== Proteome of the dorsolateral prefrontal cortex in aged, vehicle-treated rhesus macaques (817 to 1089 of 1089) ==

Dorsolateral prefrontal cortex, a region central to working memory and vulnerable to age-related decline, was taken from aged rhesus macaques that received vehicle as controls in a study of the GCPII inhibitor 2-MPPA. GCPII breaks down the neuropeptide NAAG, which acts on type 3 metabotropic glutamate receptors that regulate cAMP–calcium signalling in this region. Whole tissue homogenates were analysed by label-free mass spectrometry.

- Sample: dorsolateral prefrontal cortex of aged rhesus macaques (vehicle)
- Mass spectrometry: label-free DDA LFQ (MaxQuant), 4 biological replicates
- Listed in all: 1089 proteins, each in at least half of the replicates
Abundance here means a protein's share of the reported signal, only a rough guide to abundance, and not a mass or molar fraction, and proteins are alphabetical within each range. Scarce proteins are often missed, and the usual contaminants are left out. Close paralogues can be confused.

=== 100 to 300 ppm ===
- Palmitoyl-protein thioesterase ABHD10, mitochondrial (ABHD10)
- Abl interactor 1 (ABI1)
- Acyl-CoA binding domain containing 7 (ACBD7)
- Cytoplasmic aconitate hydratase (ACO1)
- Adenosine deaminase (ADA)
- AHNAK nucleoprotein (AHNAK)
- AP-3 complex subunit beta (AP3B2)
- Complement C3 (C3)
- Calcium-regulated heat-stable protein 1 (CARHSP1)
- N-acylneuraminate cytidylyltransferase (CMAS)
- Contactin associated protein 1 (CNTNAP1)
- COP9 signalosome complex subunit 2 (COPS2)
- COP9 signalosome complex subunit 8 (COPS8)
- Aspartate--tRNA ligase, cytoplasmic (DARS1)
- DIRAS family GTPase 2 (DIRAS2)
- Disks large homolog 1 (DLG1)
- Discs large MAGUK scaffold protein 2 (DLG2)
- ATP synthase subunit s, mitochondrial (DMAC2L)
- Elongin-C (ELOC)
- Phenylalanine--tRNA ligase alpha subunit (FARSA)
- Flotillin-1 (FLOT1)
- protein-ribulosamine 3-kinase (FN3KRP)
- Glucose-6-phosphate 1-dehydrogenase (G6PD)
- Glycine--tRNA ligase (GARS1)
- Guanine nucleotide-binding protein-like 1 (GNL1)
- Growth factor receptor-bound protein 2 (GRB2)
- Glycogen synthase kinase-3 beta (GSK3B)
- glutathione transferase (GSTA4)
- Trifunctional enzyme subunit beta, mitochondrial (HADHB)
- HDGF like 3 (HDGFL3)
- Adenosine 5'-monophosphoramidase HINT3 (HINT3)
- Heterogeneous nuclear ribonucleoprotein D-like (HNRNPDL)
- Isocitrate dehydrogenase [NADP] (IDH1)
- Importin-5 (IPO5)
- Importin-7 (IPO7)
- Galectin (LGALSL)
- Lon protease homolog, mitochondrial (LONP1)
- Leucine rich repeat containing 47 (LRRC47)
- Leukotriene A(4) hydrolase (LTA4H)
- MAGOH
- Amine oxidase (MAOA)
- Matrin-3 (MATR3)
- Monoglyceride lipase (MGLL)
- Sulfurtransferase (MPST)
- ATP-dependent (S)-NAD(P)H-hydrate dehydratase (NAXD)
- Neutral cholesterol ester hydrolase 1 (NCEH1)
- Nucleolin (NCL)
- NADH dehydrogenase [ubiquinone] 1 beta subcomplex subunit 1 (NDUFB1)
- Omega-amidase NIT2 (NIT2)
- Oxysterol-binding protein (OSBPL1A)
- 5'-3' exonuclease PLD3 (PLD3)
- Serine/threonine-protein phosphatase (PPP3CB)
- Protein phosphatase 3 regulatory subunit B, alpha (PPP3R1)
- cAMP-dependent protein kinase type I-alpha regulatory subunit (PRKAR1A)
- Phosphoribosyl pyrophosphate synthase-associated protein 2 (PRPSAP2)
- Proteasome subunit alpha type (PSMA6)
- Proteasome subunit beta (PSMB1)
- Proteasome subunit beta (PSMB3)
- Proteasome subunit beta (PSMB4)
- 26S proteasome regulatory subunit 8 (PSMC5)
- 26S proteasome non-ATPase regulatory subunit 7 (PSMD7)
- Ras-related protein Rab-18 (RAB18)
- small monomeric GTPase (RAB8B)
- Rho-associated protein kinase 2 (ROCK2)
- Vesicle-trafficking protein SEC22b (SEC22B)
- SH3-containing GRB2-like protein 3-interacting protein 1 (SGIP1)
- Endophilin-A2 (SH3GL1)
- Mitochondrial dicarboxylate carrier (SLC25A10)
- Mitochondrial glutamate carrier 1 (SLC25A22)
- Solute carrier family 2, facilitated glucose transporter member 1 (SLC2A1)
- Transporter (SLC6A17)
- Sorting nexin-1 (SNX1)
- Sorting nexin 12 (SNX12)
- Sorting nexin-3 (SNX3)
- Serine/arginine-rich splicing factor 3 (SRSF3)
- Single-stranded DNA-binding protein, mitochondrial (SSBP1)
- Signal transducing adapter molecule 1 (STAM)
- Protein SGT1 homolog (SUGT1)
- Sulfotransferase (SULT4A1)
- Elongin-B (TCEB2)
- TPD52 like 2 (TPD52L2)
- Tripartite motif-containing protein 3 (TRIM3)
- Thioredoxin reductase 1, cytoplasmic (TXNRD1)
- UBX domain-containing protein 6 (UBXN6)
- Ubiquitin carboxyl-terminal hydrolase (USP14)
- Vesicle associated membrane protein 3 (VAMP3)
- VPS26, retromer complex component B (VPS26B)
- Tyrosine--tRNA ligase (YARS1)

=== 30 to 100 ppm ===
- Acetyl-CoA acyltransferase 1 (ACAA1)
- 3-ketoacyl-CoA thiolase, mitochondrial (ACAA2)
- Short/branched chain specific acyl-CoA dehydrogenase, mitochondrial (ACADSB)
- Adenylosuccinate synthetase isozyme 2 (ADSS2)
- AFG3 like matrix AAA peptidase subunit 2 (AFG3L2)
- Glycogen debranching enzyme (AGL)
- Angiotensinogen (AGT)
- Adenosylhomocysteinase like 2 (AHCYL2)
- Apoptosis-inducing factor 1, mitochondrial (AIFM1)
- Aldo-keto reductase family 7, member A2 (aflatoxin aldehyde reductase) (AKR7L)
- 10-formyltetrahydrofolate dehydrogenase (ALDH1L1)
- Multifunctional fusion protein (ALDH4A1)
- Ankyrin 3 (ANK3)
- Annexin (ANXA4)
- AP-1 complex subunit gamma (AP1G1)
- DNA repair nuclease/redox regulator APEX1 (APEX1)
- MICOS complex subunit (APOO)
- Amyloid-beta A4 protein (APP)
- ADP-ribosylation factor GTPase-activating protein 1 (ARFGAP1)
- Rho guanine nucleotide exchange factor 2 (ARHGEF2)
- ADP-ribosylation factor-like protein 2 (ARL2)
- Armadillo repeat-containing protein 1 (ARMC1)
- Caytaxin (ATCAY)
- Bifunctional purine biosynthesis protein ATIC (ATIC)
- ATP synthase F1 subunit epsilon (ATP5E)
- V-type proton ATPase subunit G (ATP6V1G1)
- Phospholipid-transporting ATPase (ATP8A1)
- D-beta-hydroxybutyrate dehydrogenase, mitochondrial (BDH1)
- BTBD8
- Carbonic anhydrase 1 (CA1)
- Calcium-binding protein 39 (CAB39)
- calcium/calmodulin-dependent protein kinase (CAMK2G)
- Catalase (CAT)
- Phosphatidate cytidylyltransferase (CDS2)
- Neural cell adhesion molecule L1-like protein (CHL1)
- Cytoskeleton-associated protein 5 (CKAP5)
- CLIP-associating protein 1 (CLASP2)
- Calponin (CNN3)
- Contactin associated protein 2 (CNTNAP2)
- COP9 signalosome complex subunit 4 (COPS4)
- Serine/threonine-protein phosphatase CPPED1 (CPPED1)
- Adapter molecule crk (CRK)
- Exportin-2 (CSE1L)
- Casein kinase II subunit alpha (CSNK2A1)
- Cullin-3 (CUL3)
- L-xylulose reductase (DCXR)
- DNA damage-binding protein 1 (DDB1)
- Disks large homolog 4 (DLG4)
- Dipeptidyl peptidase like 10 (DPP10)
- Dystrobrevin alpha (DTNA)
- Dynein cytoplasmic 1 intermediate chain 2 (DYNC1I2)
- Dynein light intermediate chain (DYNC1LI1)
- Enoyl-CoA delta isomerase 1, mitochondrial (ECI1)
- ELAV-like protein (ELAVL4)
- Glycerophosphocholine cholinephosphodiesterase ENPP6 (ENPP6)
- Epidermal growth factor receptor substrate 15-like 1 (EPS15L1)
- Pyridoxal phosphate homeostasis protein (ERLIN2)
- Protein FAM162A (FAM162A)
- Phenylalanine--tRNA ligase beta subunit (FARSB)
- Four and a half LIM domains protein 1 (FHL1)
- peptidylprolyl isomerase (FKBP3)
- peptidylprolyl isomerase (FKBP8)
- FOLH1
- Tyrosine-protein kinase (FYN)
- Gamma-aminobutyric acid receptor-associated protein-like 2 (GABARAPL2)
- Gamma-aminobutyric acid receptor subunit gamma-2 (GABRG2)
- Gamma-glutamylcyclotransferase (GGCT)
- Glutaredoxin-1 (GLRX)
- Guanine nucleotide-binding protein subunit alpha (GNA11)
- G protein subunit alpha 13 (GNA13)
- Glycerol-3-phosphate dehydrogenase [NAD(+)] (GPD1L)
- COP9 signalosome complex subunit 1 (GPS1)
- Glutamate receptor (GRIA2)
- Glutathione synthetase (GSS)
- maleylacetoacetate isomerase (GSTZ1)
- Hyaluronan and proteoglycan link protein 2 (HAPLN2)
- Hepatocyte growth factor-regulated tyrosine kinase substrate (HGS)
- 3-hydroxyisobutyryl-CoA hydrolase (HIBCH)
- Heterogeneous nuclear ribonucleoprotein M (HNRNPM)
- Peroxisomal multifunctional enzyme type 2 (HSD17B4)
- Hydroxysteroid dehydrogenase-like protein 2 (HSDL2)
- E3 ubiquitin-protein ligase HUWE1 (HUWE1)
- Hypoxia up-regulated protein 1 (HYOU1)
- Interleukin enhancer-binding factor 2 (ILF2)
- MICOS complex subunit MIC60 (IMMT)
- Inositol 1,4,5-trisphosphate receptor (ITPR1)
- Junctional adhesion molecule C (JAM3)
- Potassium voltage-gated channel subfamily A member 2 (KCNA2)
- KH domain-containing, RNA-binding, signal transduction-associated protein 1 (KHDRBS1)
- Far upstream element-binding protein 2 (KHSRP)
- KIAA0513 (KIAA0513)
- Kinesin-like protein (KIF2A)
- Kinesin-like protein (KIF5B)
- Kynurenine--oxoglutarate transaminase 3 (KYAT3)
- Protein lin-7 homolog (LIN7A)
- Lamin-B2 (LMNB2)
- Kynurenine--oxoglutarate transaminase 1 (LOC717142)
- Leucine-rich repeat-containing protein 59 (LRRC59)
- MAP kinase-activating death domain protein (MADD)
- Dual specificity mitogen-activated protein kinase kinase 4 (MAP2K4)
- Stress-activated protein kinase JNK (MAPK10)
- Methionine adenosyltransferase 2 subunit beta (MAT2B)
- Mitochondrial fission factor (MFF)
- Mitochondrial pyruvate carrier (MPC2)
- Mannose-6-phosphate isomerase (MPI)
- 55 kDa erythrocyte membrane protein (MPP1)
- C-1-tetrahydrofolate synthase, cytoplasmic (MTHFD1)
- N-acetylneuraminate-9-phosphate synthase (NANS)
- Asparagine--tRNA ligase, cytoplasmic (NARS1)
- Neurocan core protein (NCAN)
- NCK interacting protein with SH3 domain (NCKIPSD)
- NADH-ubiquinone oxidoreductase chain 4 (ND4)
- NADH dehydrogenase [ubiquinone] 1 alpha subcomplex subunit 11 (NDUFA11)
- Nebulette (NEBL)
- N-terminal EF-hand calcium-binding protein 1 (NECAB1)
- Non-POU domain-containing octamer-binding protein (NONO)
- Neuronal pentraxin-1 (NPTX1)
- Nuclear receptor-binding protein (NRBP1)
- Protein O-GlcNAcase (OGA)
- ethanolamine-phosphate cytidylyltransferase (PCYT2)
- PDGFA associated protein 1 (PDAP1)
- Programmed cell death protein 5 (PDCD5)
- Phosphodiesterase (PDE1B)
- Xaa-Pro dipeptidase (PEPD)
- Prefoldin subunit 2 (PFDN2)
- Prefoldin subunit 5 (PFDN5)
- Glucose 1,6-bisphosphate synthase (PGM2L1)
- Phosphatidylinositol 5-phosphate 4-kinase type-2 gamma (PIP4K2C)
- Phosphatidylinositol-4-phosphate 5-kinase type 1 gamma (PIP5K1C)
- Phospholipase C delta 1 (PLCD1)
- Plexin-A4 (PLXNA4)
- Peptidyl-prolyl cis-trans isomerase D (PPID)
- Serine/threonine-protein phosphatase 2A 56 kDa regulatory subunit (PPP2R5D)
- Serine/threonine-protein phosphatase 2A 56 kDa regulatory subunit (PPP2R5E)
- Proteasome subunit alpha type (PSMA3)
- Proteasome subunit alpha type (PSMA4)
- Proteasome subunit beta (PSMB5)
- 26S proteasome regulatory subunit 4 (PSMC1)
- 26S proteasome regulatory subunit 7 (PSMC2)
- 26S proteasome regulatory subunit 6A (PSMC3)
- 26S proteasome regulatory subunit 6B (PSMC4)
- Proteasome 26S subunit, ATPase 6 (PSMC6)
- 26S proteasome non-ATPase regulatory subunit 1 (PSMD1)
- 26S proteasome non-ATPase regulatory subunit 11 (PSMD11)
- 26S proteasome non-ATPase regulatory subunit 2 (PSMD2)
- 26S proteasome non-ATPase regulatory subunit 3 (PSMD3)
- 26S proteasome non-ATPase regulatory subunit 4 (PSMD4)
- Paraspeckle component 1 (PSPC1)
- Prostaglandin reductase 2 (PTGR2)
- Radixin (RDX)
- Receptor expression-enhancing protein (REEP2)
- GTP-binding protein Rheb (RHEB)
- Large ribosomal subunit protein P2 (RPLP2)
- Dolichyl-diphosphooligosaccharide--protein glycosyltransferase subunit 1 (RPN1)
- RNA transcription, translation and transport factor protein (RTRAF)
- Short chain dehydrogenase/reductase family 39U member 1 (SDR39U1)
- Protein transport protein SEC23 (SEC23A)
- Serpin family B member 9 (SERPINB9)
- Small glutamine-rich tetratricopeptide repeat-containing protein alpha (SGTA)
- Solute carrier family 12 member 2 (SLC12A2)
- Solute carrier family 24 member 2 (SLC24A2)
- Choline transporter-like protein (SLC44A2)
- SRA stem-loop-interacting RNA-binding protein, mitochondrial (SLIRP)
- SPARC-like protein 1 (SPARCL1)
- Sepiapterin reductase (SPR)
- Erythrocyte band 7 integral membrane protein isoform a (STOM)
- Serine-threonine kinase receptor-associated protein (STRAP)
- Synapsin III (SYN3)
- Synaptotagmin (SYT2)
- Transgelin (TAGLN)
- TAR DNA-binding protein 43 (TARDBP)
- Mitochondrial import inner membrane translocase subunit TIM44 (TIMM44)
- Talin 1 (TLN1)
- Transmembrane protein 65 (TMEM65)
- Thioredoxin related transmembrane protein 4 (TMX4)
- Tenascin (TNC)
- Tripeptidyl-peptidase 1 (TPP1)
- Tumor protein p63 regulated 1 like (TPRG1L)
- Heat shock protein 75 kDa, mitochondrial (TRAP1)
- Thioredoxin domain-containing protein 17 (TXNDC17)
- Ubiquilin-2 (UBQLN2)
- Ubiquitin carboxyl-terminal hydrolase 7 (USP7)
- Vesicle associated membrane protein 1 (VAMP1)
- Vinculin (VCL)
- Exportin-1 (XPO1)